**Cathepsin D (CTSD), Chlorocebus sabaeus [A0A0D9RBZ8]**

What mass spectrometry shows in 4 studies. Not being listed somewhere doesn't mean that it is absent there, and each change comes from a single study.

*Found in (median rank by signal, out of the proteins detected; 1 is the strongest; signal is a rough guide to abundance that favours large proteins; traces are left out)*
COS-7 cells [no. 240 of 7900 (1 study)]
Vero E6 cells [no. 1500 of 5100 (2 studies, 390 to 2600)]
Vero E6 cells (Chlorocebus sabaeus with Severe acute respiratory syndrome coronavirus 2) [no. 1800 of 4400 (3 studies, 320 to 2800)]

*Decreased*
SARS-CoV-2 infection (24 h) vs mock, in Vero E6 African green monkey kidney cells: 2.3-fold (n=3)